## PP_1270 – Transcriptional regulator, LysR family in Pseudomonas putida

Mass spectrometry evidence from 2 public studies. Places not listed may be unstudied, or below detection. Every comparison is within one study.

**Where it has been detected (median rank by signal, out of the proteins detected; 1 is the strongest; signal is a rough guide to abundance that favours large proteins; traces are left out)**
- cultured cells | #2300 of 3700 (1 study)

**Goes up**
- Pseudomonas putida KT2440 engineered strain 2595 | 24 h vs 8 h in deepwell plates | 3.6x (n=3)
- Pseudomonas putida KT2440 engineered strain 2595 | 48 h vs 8 h in deepwell plates | 3.8x (n=3)